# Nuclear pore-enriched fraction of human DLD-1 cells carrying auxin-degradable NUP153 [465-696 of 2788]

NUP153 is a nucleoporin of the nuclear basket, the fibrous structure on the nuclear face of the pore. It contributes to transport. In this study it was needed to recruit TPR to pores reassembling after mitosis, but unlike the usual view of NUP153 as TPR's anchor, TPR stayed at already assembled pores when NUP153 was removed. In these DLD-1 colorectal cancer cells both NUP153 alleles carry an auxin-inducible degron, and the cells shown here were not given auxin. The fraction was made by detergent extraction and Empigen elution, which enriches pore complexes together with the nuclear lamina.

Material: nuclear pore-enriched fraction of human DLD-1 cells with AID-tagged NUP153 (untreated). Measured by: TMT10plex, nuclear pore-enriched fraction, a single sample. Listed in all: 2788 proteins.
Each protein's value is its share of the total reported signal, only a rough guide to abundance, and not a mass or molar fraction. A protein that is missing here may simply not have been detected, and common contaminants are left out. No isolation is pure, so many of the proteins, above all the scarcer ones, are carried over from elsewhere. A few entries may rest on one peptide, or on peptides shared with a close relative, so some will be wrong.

Transformer-2 protein homolog beta (TRA2B) [P62995]: 290 ppm; Myosin-14 (MYH14) [Q7Z406]: 290 ppm; Protein IWS1 homolog (IWS1) [Q96ST2]: 280 ppm; Ribosomal L1 domain-containing protein 1 (RSL1D1) [O76021]: 280 ppm; Staphylococcal nuclease domain-containing protein 1 (SND1) [Q7KZF4]: 280 ppm; Protein KRI1 homolog (KRI1) [Q8N9T8]: 280 ppm; RNA-splicing ligase RtcB homolog (RTCB) [Q9Y3I0]: 280 ppm; TRIO and F-actin-binding protein (TRIOBP) [Q9H2D6]: 280 ppm; Cleavage and polyadenylation specificity factor subunit 6 (CPSF6) [Q16630]: 280 ppm.
Protein TASOR 2 (TASOR2) [Q5VWN6]: 280 ppm; DNA methyltransferase 1-associated protein 1 (DMAP1) [Q9NPF5]: 280 ppm; Rho GTPase-activating protein 5 (ARHGAP5) [Q13017]: 280 ppm; Plastin-1 (PLS1) [Q14651]: 270 ppm; Dedicator of cytokinesis protein 9 (DOCK9) [Q9BZ29]: 270 ppm; AP-2 complex subunit alpha-2 (AP2A2) [O94973]: 270 ppm; Kinesin-like protein KIF2C (KIF2C) [Q99661]: 270 ppm; Biorientation of chromosomes in cell division protein 1-like 1 (BOD1L1) [Q8NFC6]: 270 ppm; Structural maintenance of chromosomes protein 2 (SMC2) [O95347]: 270 ppm.
General transcription and DNA repair factor IIH helicase/translocase subunit XPB (ERCC3) [P19447]: 270 ppm; Cleavage stimulation factor subunit 3 (CSTF3) [Q12996]: 270 ppm; Zinc finger CCCH domain-containing protein 13 (ZC3H13) [Q5T200]: 270 ppm; Splicing factor U2AF 65 kDa subunit (U2AF2) [P26368]: 260 ppm; Integrin alpha-6 (ITGA6) [P23229]: 260 ppm; Histone-lysine N-methyltransferase EZH2 (EZH2) [Q15910]: 260 ppm; F-actin-uncapping protein LRRC16A (CARMIL1) [Q5VZK9]: 260 ppm; U1 small nuclear ribonucleoprotein A (SNRPA) [P09012]: 260 ppm; 1-phosphatidylinositol 4,5-bisphosphate phosphodiesterase beta-3 (PLCB3) [Q01970]: 260 ppm.
Pleckstrin homology domain-containing family A member 5 (PLEKHA5) [Q9HAU0]: 260 ppm; Flotillin-2 (FLOT2) [Q14254]: 260 ppm; Cyclin-dependent kinase 12 (CDK12) [Q9NYV4]: 260 ppm; Histone H1.2 (H1-2) [P16403]: 260 ppm; Nucleolar protein 6 (NOL6) [Q9H6R4]: 260 ppm; Remodeling and spacing factor 1 (RSF1) [Q96T23]: 260 ppm; Eukaryotic initiation factor 4A-III (EIF4A3) [P38919]: 260 ppm; Aspartate--tRNA ligase, cytoplasmic (DARS1) [P14868]: 260 ppm; Serine protease 23 (PRSS23) [O95084]: 260 ppm.
Heat shock protein HSP 90-beta (HSP90AB1) [P08238]: 260 ppm; Polycomb protein EED (EED) [O75530]: 260 ppm; Septin-10 (SEPTIN10) [Q9P0V9]: 250 ppm; Ankyrin-3 (ANK3) [Q12955]: 250 ppm; Epithelial cell adhesion molecule (EPCAM) [P16422]: 250 ppm; Large ribosomal subunit protein uL2 (RPL8) [P62917]: 250 ppm; Retinoblastoma-binding protein 5 (RBBP5) [Q15291]: 250 ppm; Germinal-center associated nuclear protein (MCM3AP) [O60318]: 250 ppm; Arginine--tRNA ligase, cytoplasmic (RARS1) [P54136]: 250 ppm.
Platelet-activating factor acetylhydrolase IB subunit beta (PAFAH1B1) [P43034]: 250 ppm; Transcription initiation factor TFIID subunit 6 (TAF6) [P49848]: 250 ppm; Zinc finger CCCH domain-containing protein 4 (ZC3H4) [Q9UPT8]: 250 ppm; Nucleoporin NUP35 (NUP35) [Q8NFH5]: 250 ppm; Density-regulated protein (DENR) [O43583]: 250 ppm; Calcium homeostasis endoplasmic reticulum protein (CHERP) [Q8IWX8]: 250 ppm; Protein SEC13 homolog (SEC13) [P55735]: 250 ppm; Large ribosomal subunit protein uL18 (RPL5) [P46777]: 250 ppm; Aminoacyl tRNA synthase complex-interacting multifunctional protein 1 (AIMP1) [Q12904]: 250 ppm.
DNA-directed RNA polymerase I subunit RPA2 (POLR1B) [Q9H9Y6]: 240 ppm; BUB3-interacting and GLEBS motif-containing protein ZNF207 (ZNF207) [O43670]: 240 ppm; Cytoplasmic dynein 1 intermediate chain 2 (DYNC1I2) [Q13409]: 240 ppm; 182 kDa tankyrase-1-binding protein (TNKS1BP1) [Q9C0C2]: 240 ppm; Heat shock 70 kDa protein 14 (HSPA14) [Q0VDF9]: 240 ppm; Serine/arginine-rich splicing factor 6 (SRSF6) [Q13247]: 240 ppm; Actin remodeling regulator NHS (NHS) [Q6T4R5]: 240 ppm; Serine/threonine-protein kinase tousled-like 2 (TLK2) [Q86UE8]: 240 ppm; Non-selective voltage-gated ion channel VDAC1 (VDAC1) [P21796]: 240 ppm.
Pre-mRNA-splicing regulator WTAP (WTAP) [Q15007]: 240 ppm; Tyrosine-protein phosphatase non-receptor type 13 (PTPN13) [Q12923]: 240 ppm; Splicing factor 3A subunit 3 (SF3A3) [Q12874]: 240 ppm; Cohesin subunit SA-1 (STAG1) [Q8WVM7]: 240 ppm; Nuclear receptor coactivator 5 (NCOA5) [Q9HCD5]: 240 ppm; Protein FRG1 (FRG1) [Q14331]: 240 ppm; Small ribosomal subunit protein uS5 (RPS2) [P15880]: 240 ppm; Deoxynucleotidyltransferase terminal-interacting protein 2 (DNTTIP2) [Q5QJE6]: 240 ppm; Msx2-interacting protein (SPEN) [Q96T58]: 230 ppm.
Eukaryotic translation initiation factor 5A-1 (EIF5A) [P63241]: 230 ppm; Nucleoporin Nup43 (NUP43) [Q8NFH3]: 230 ppm; X-ray repair cross-complementing protein 6 (XRCC6) [P12956]: 230 ppm; Tubulin alpha-4A chain (TUBA4A) [P68366]: 230 ppm; Target of EGR1 protein 1 (TOE1) [Q96GM8]: 230 ppm; Probable ATP-dependent RNA helicase DDX6 (DDX6) [P26196]: 230 ppm; Galectin-3 (LGALS3) [P17931]: 230 ppm; Cofilin-1 (CFL1) [P23528]: 230 ppm; RNA-binding protein 27 (RBM27) [Q9P2N5]: 230 ppm.
Serine/threonine-protein phosphatase PP1-alpha catalytic subunit (PPP1CA) [P62136]: 230 ppm; Mediator of RNA polymerase II transcription subunit 14 (MED14) [O60244]: 230 ppm; Unconventional myosin-VI (MYO6) [Q9UM54]: 230 ppm; Nuclear pore complex protein Nup50 (NUP50) [Q9UKX7]: 230 ppm; Cleavage and polyadenylation specificity factor subunit 7 (CPSF7) [Q8N684]: 230 ppm; Ribosome biogenesis protein BMS1 homolog (BMS1) [Q14692]: 230 ppm; RANBP2-like and GRIP domain-containing protein 5/6 (RGPD5) [Q99666]: 230 ppm; Pre-mRNA-processing factor 17 (CDC40) [O60508]: 230 ppm; Tropomodulin-3 (TMOD3) [Q9NYL9]: 230 ppm.
Transcription initiation factor TFIID subunit 1 (TAF1) [P21675]: 220 ppm; Pleckstrin homology domain-containing family A member 7 (PLEKHA7) [Q6IQ23]: 220 ppm; Replication protein A 70 kDa DNA-binding subunit (RPA1) [P27694]: 220 ppm; Dynactin subunit 2 (DCTN2) [Q13561]: 220 ppm; Single-stranded DNA-binding protein, mitochondrial (SSBP1) [Q04837]: 220 ppm; Histone-lysine N-methyltransferase SETD1A (SETD1A) [O15047]: 220 ppm; SWI/SNF-related matrix-associated actin-dependent regulator of chromatin subfamily D member 1 (SMARCD1) [Q96GM5]: 220 ppm; Transmembrane protein 209 (TMEM209) [Q96SK2]: 220 ppm; Peptidyl-prolyl cis-trans isomerase A (PPIA) [P62937]: 220 ppm.
MAGUK p55 subfamily member 7 (MPP7) [Q5T2T1]: 220 ppm; Splicing factor 1 (SF1) [Q15637]: 220 ppm; General transcription and DNA repair factor IIH helicase subunit XPD (ERCC2) [P18074]: 220 ppm; General transcription factor II-I (GTF2I) [P78347]: 220 ppm; Transcription initiation factor TFIID subunit 5 (TAF5) [Q15542]: 220 ppm; Lipolysis-stimulated lipoprotein receptor (LSR) [Q86X29]: 220 ppm; Small ubiquitin-related modifier 1 (SUMO1) [P63165]: 220 ppm; Probable ATP-dependent RNA helicase DDX47 (DDX47) [Q9H0S4]: 220 ppm; Carnitine O-acetyltransferase (CRAT) [P43155]: 220 ppm.
N-acylneuraminate cytidylyltransferase (CMAS) [Q8NFW8]: 220 ppm; H/ACA ribonucleoprotein complex subunit 1 (GAR1) [Q9NY12]: 220 ppm; Heterogeneous nuclear ribonucleoprotein M (HNRNPM) [P52272]: 210 ppm; Band 4.1-like protein 1 (EPB41L1) [Q9H4G0]: 210 ppm; Abl interactor 1 (ABI1) [Q8IZP0]: 210 ppm; General transcription factor 3C polypeptide 3 (GTF3C3) [Q9Y5Q9]: 210 ppm; Dihydropyrimidinase-related protein 2 (DPYSL2) [Q16555]: 210 ppm; CTD small phosphatase-like protein 2 (CTDSPL2) [Q05D32]: 210 ppm; Dystonin (DST) [Q03001]: 210 ppm.
Chromodomain-helicase-DNA-binding protein 3 (CHD3) [Q12873]: 210 ppm; Runt-related transcription factor 2 (RUNX2) [Q13950]: 210 ppm; Myoferlin (MYOF) [Q9NZM1]: 210 ppm; Structural maintenance of chromosomes protein 4 (SMC4) [Q9NTJ3]: 210 ppm; Upstream-binding protein 1 (UBP1) [Q9NZI7]: 210 ppm; Dedicator of cytokinesis protein 6 (DOCK6) [Q96HP0]: 210 ppm; NF-kappa-B-repressing factor (NKRF) [O15226]: 210 ppm; Polyribonucleotide nucleotidyltransferase 1, mitochondrial (PNPT1) [Q8TCS8]: 210 ppm; Transcription elongation factor SPT5 (SUPT5H) [O00267]: 210 ppm.
Heterochromatin protein 1-binding protein 3 (HP1BP3) [Q5SSJ5]: 210 ppm; ATP-dependent RNA helicase DDX24 (DDX24) [Q9GZR7]: 200 ppm; Catenin beta-1 (CTNNB1) [P35222]: 200 ppm; Polycomb protein SUZ12 (SUZ12) [Q15022]: 200 ppm; Actin-related protein 2/3 complex subunit 5 (ARPC5) [O15511]: 200 ppm; Bromodomain-containing protein 8 (BRD8) [Q9H0E9]: 200 ppm; Lysine-specific demethylase 2A (KDM2A) [Q9Y2K7]: 200 ppm; Serine/arginine-rich splicing factor 11 (SRSF11) [Q05519]: 200 ppm; Origin recognition complex subunit 2 (ORC2) [Q13416]: 200 ppm.
Protein PRRC2C (PRRC2C) [Q9Y520]: 200 ppm; Transitional endoplasmic reticulum ATPase (VCP) [P55072]: 200 ppm; Translation machinery-associated protein 16 (TMA16) [Q96EY4]: 200 ppm; Nebulette (NEBL) [O76041]: 200 ppm; Probable rRNA-processing protein EBP2 (EBNA1BP2) [Q99848]: 200 ppm; Sister chromatid cohesion protein PDS5 homolog A (PDS5A) [Q29RF7]: 200 ppm; Disco-interacting protein 2 homolog B (DIP2B) [Q9P265]: 200 ppm; Lysine-specific demethylase RSBN1L (RSBN1L) [Q6PCB5]: 190 ppm; SH3 domain-containing protein 19 (SH3D19) [Q5HYK7]: 190 ppm.
Mediator of RNA polymerase II transcription subunit 13 (MED13) [Q9UHV7]: 190 ppm; Thioredoxin-interacting protein (TXNIP) [Q9H3M7]: 190 ppm; Gamma-glutamyl hydrolase (GGH) [Q92820]: 190 ppm; DNA repair protein complementing XP-C cells (XPC) [Q01831]: 190 ppm; Lysine--tRNA ligase (KARS1) [Q15046]: 190 ppm; E3 ubiquitin-protein ligase RING1 (RING1) [Q06587]: 190 ppm; 60S ribosome subunit biogenesis protein NIP7 homolog (NIP7) [Q9Y221]: 190 ppm; Ribosomal RNA processing protein 1 homolog B (RRP1B) [Q14684]: 190 ppm; Disks large homolog 5 (DLG5) [Q8TDM6]: 190 ppm.
Small ribosomal subunit protein uS2 (RPSA) [P08865]: 190 ppm; Huntingtin-interacting protein 1-related protein (HIP1R) [O75146]: 190 ppm; Membrane-associated guanylate kinase, WW and PDZ domain-containing protein 1 (MAGI1) [Q96QZ7]: 190 ppm; Alpha-taxilin (TXLNA) [P40222]: 190 ppm; Small ribosomal subunit protein uS4 (RPS9) [P46781]: 190 ppm; SH3 domain-binding glutamic acid-rich-like protein 2 (SH3BGRL2) [Q9UJC5]: 190 ppm; Myb-binding protein 1A (MYBBP1A) [Q9BQG0]: 180 ppm; Pleckstrin homology domain-containing family A member 6 (PLEKHA6) [Q9Y2H5]: 180 ppm; Transcriptional repressor protein YY1 (YY1) [P25490]: 180 ppm.
General transcription factor 3C polypeptide 5 (GTF3C5) [Q9Y5Q8]: 180 ppm; Mediator of RNA polymerase II transcription subunit 17 (MED17) [Q9NVC6]: 180 ppm; Protein ITPRID2 (ITPRID2) [P28290]: 180 ppm; 5'-3' exoribonuclease 2 (XRN2) [Q9H0D6]: 180 ppm; Chromobox protein homolog 1 (CBX1) [P83916]: 180 ppm; Threonine--tRNA ligase 1, cytoplasmic (TARS1) [P26639]: 180 ppm; Exosome complex component RRP43 (EXOSC8) [Q96B26]: 180 ppm; Recombining binding protein suppressor of hairless (RBPJ) [Q06330]: 180 ppm; Plakophilin-4 (PKP4) [Q99569]: 180 ppm.
Replication factor C subunit 2 (RFC2) [P35250]: 180 ppm; U4/U6 small nuclear ribonucleoprotein Prp3 (PRPF3) [O43395]: 180 ppm; PDZ and LIM domain protein 2 (PDLIM2) [Q96JY6]: 180 ppm; Protein ELYS (AHCTF1) [Q8WYP5]: 180 ppm; Serrate RNA effector molecule homolog (SRRT) [Q9BXP5]: 180 ppm; Mediator of RNA polymerase II transcription subunit 16 (MED16) [Q9Y2X0]: 180 ppm; Tyrosine--tRNA ligase, mitochondrial (YARS2) [Q9Y2Z4]: 180 ppm; RNA-binding protein 33 (RBM33) [Q96EV2]: 180 ppm; Lysine-specific histone demethylase 2 (KDM1B) [Q8NB78]: 180 ppm.
Calcyclin-binding protein (CACYBP) [Q9HB71]: 180 ppm; RRP15-like protein (RRP15) [Q9Y3B9]: 180 ppm; Dolichyl-diphosphooligosaccharide--protein glycosyltransferase subunit 1 (RPN1) [P04843]: 180 ppm; Protein LYRIC (MTDH) [Q86UE4]: 180 ppm; TOX high mobility group box family member 4 (TOX4) [O94842]: 180 ppm; WD repeat-containing protein 75 (WDR75) [Q8IWA0]: 170 ppm; Serine/arginine-rich splicing factor 9 (SRSF9) [Q13242]: 170 ppm; Protein flightless-1 homolog (FLII) [Q13045]: 170 ppm; Rac GTPase-activating protein 1 (RACGAP1) [Q9H0H5]: 170 ppm.
Leucine-rich repeat-containing protein 59 (LRRC59) [Q96AG4]: 170 ppm; Methionine--tRNA ligase, cytoplasmic (MARS1) [P56192]: 170 ppm; PH-interacting protein (PHIP) [Q8WWQ0]: 170 ppm; Partitioning defective 3 homolog (PARD3) [Q8TEW0]: 170 ppm; Calpastatin (CAST) [ENSG00000153113]: 170 ppm; SUN domain-containing protein 1 (SUN1) [O94901]: 170 ppm; GTP-binding nuclear protein Ran (RAN) [P62826]: 170 ppm; Elongation factor 1-alpha 2 (EEF1A2) [Q05639]: 170 ppm; ESF1 homolog (ESF1) [Q9H501]: 170 ppm.
Guanine nucleotide-binding protein G(I)/G(S)/G(T) subunit beta-2 (GNB2) [P62879]: 170 ppm; Serine/arginine-rich splicing factor 4 (SRSF4) [Q08170]: 170 ppm; Matrin-3 (MATR3) [P43243]: 170 ppm; Ataxin-2-like protein (ATXN2L) [Q8WWM7]: 170 ppm; Ribosomal RNA small subunit methyltransferase NEP1 (EMG1) [Q92979]: 170 ppm; Elongin-A (ELOA) [Q14241]: 170 ppm; Large ribosomal subunit protein uL14 (RPL23) [P62829]: 170 ppm; AF4/FMR2 family member 4 (AFF4) [Q9UHB7]: 170 ppm; Sorbin and SH3 domain-containing protein 1 (SORBS1) [Q9BX66]: 170 ppm.
Calcineurin-binding protein cabin-1 (CABIN1) [Q9Y6J0]: 170 ppm; Vesicle-associated membrane protein-associated protein A (VAPA) [Q9P0L0]: 170 ppm; WD repeat-containing protein 89 (WDR89) [Q96FK6]: 170 ppm; A-kinase anchor protein 2 (AKAP2) [ENSG00000241978]: 170 ppm; Bromodomain-containing protein 1 (BRD1) [O95696]: 170 ppm; Mitotic spindle assembly checkpoint protein MAD1 (MAD1L1) [Q9Y6D9]: 170 ppm; Bifunctional methylenetetrahydrofolate dehydrogenase/cyclohydrolase, mitochondrial (MTHFD2) [P13995]: 170 ppm; Nuclear factor related to kappa-B-binding protein (NFRKB) [Q6P4R8]: 170 ppm; Small subunit processome component 20 homolog (UTP20) [O75691]: 170 ppm.
Vasodilator-stimulated phosphoprotein (VASP) [P50552]: 170 ppm; Protein AF-9 (MLLT3) [P42568]: 170 ppm; ATP-binding cassette sub-family E member 1 (ABCE1) [P61221]: 170 ppm; PAX3- and PAX7-binding protein 1 (PAXBP1) [Q9Y5B6]: 160 ppm; Parafibromin (CDC73) [Q6P1J9]: 160 ppm; Probable ATP-dependent RNA helicase DDX27 (DDX27) [ENSG00000124228]: 160 ppm; Zinc finger C3HC-type protein 1 (ZC3HC1) [Q86WB0]: 160 ppm; CUB domain-containing protein 1 (CDCP1) [Q9H5V8]: 160 ppm; Growth/differentiation factor 15 (GDF15) [Q99988]: 160 ppm.
MICOS complex subunit MIC60 (IMMT) [Q16891]: 160 ppm; Rho GTPase-activating protein 32 (ARHGAP32) [A7KAX9]: 160 ppm; Large ribosomal subunit protein eL6 (RPL6) [Q02878]: 160 ppm; Cleavage stimulation factor subunit 2 tau variant (CSTF2T) [Q9H0L4]: 160 ppm; Serine/threonine-protein kinase TAO1 (TAOK1) [Q7L7X3]: 160 ppm; Chromobox protein homolog 3 (CBX3) [Q13185]: 160 ppm; Aladin (AAAS) [Q9NRG9]: 160 ppm.